== GER1, GDP-L-fucose synthase 1 in Arabidopsis thaliana ==

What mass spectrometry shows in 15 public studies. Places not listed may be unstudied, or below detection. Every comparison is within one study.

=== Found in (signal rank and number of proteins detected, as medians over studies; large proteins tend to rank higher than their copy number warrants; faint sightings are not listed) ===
* leaf; rank 1600 of 4300 (1 study)
* cell suspension culture; rank 2000 of 4800 (1 study)
* seedling; rank 2400 of 6100 (5 studies, 1700 to 3600)
* root; rank 3000 of 6600 (5 studies, 2900 to 4700)
* whole plant; rank 4400 of 7700 (2 studies, 3200 to 5600)

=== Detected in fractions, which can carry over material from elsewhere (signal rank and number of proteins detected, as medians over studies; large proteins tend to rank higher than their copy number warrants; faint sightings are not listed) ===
* cell suspension culture, soluble fraction; rank 890 of 6000 (1 study)

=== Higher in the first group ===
* Arabidopsis thaliana plants; carbon starvation vs control with carbon, in atg5 knockout: 1.5x (n=4)